**Septin (septin2) in Danio rerio**

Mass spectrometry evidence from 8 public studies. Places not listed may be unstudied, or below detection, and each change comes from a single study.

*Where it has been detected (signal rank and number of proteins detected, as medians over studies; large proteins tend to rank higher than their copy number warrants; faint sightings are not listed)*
- PAC2 cells; no. 750 of 6400 (1 study)
- endothelial cells; no. 420 of 2000 (1 study)
- testis; no. 510 of 1100 (1 study)
- embryo; no. 830 of 2700 (2 studies, 780 to 880)
- heart; no. 570 of 1200 (1 study)
- sperm; no. 1200 of 4700 (1 study)
- liver; no. 1700 of 5200 (1 study)